Title: Muramic acid

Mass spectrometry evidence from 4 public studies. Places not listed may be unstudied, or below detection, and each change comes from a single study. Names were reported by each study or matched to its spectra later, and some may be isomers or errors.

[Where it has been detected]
* feces (Mus musculus)	1 study
* extensor digitorum longus muscle (Mus musculus)	1 study
* soleus muscle (Mus musculus)	1 study
* cultured cells (Trypanosoma brucei brucei)	1 study
* seawater (microbial community)	1 study
* sea ice (microbial community)	1 study

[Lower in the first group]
* high-cellulose purified diet vs low-fiber purified diet, both with anti-PD-1 — feces of female C57BL/6J mice bearing subcutaneous tumors — 3.8-fold (n=6)
* high-cellulose purified diet with 1.9% inulin vs low-fiber purified diet, both with anti-PD-1 — feces of female C57BL/6J mice bearing subcutaneous tumors — 2.8-fold (n=6)

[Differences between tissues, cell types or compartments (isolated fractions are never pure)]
* sea-ice meltwater vs seawater — particulate matter from sea-ice meltwater near Palmer Station, western Antarctic Peninsula vs particulate matter from surface seawater near Palmer Station, western Antarctic Peninsula — 3.2-fold higher (n=3)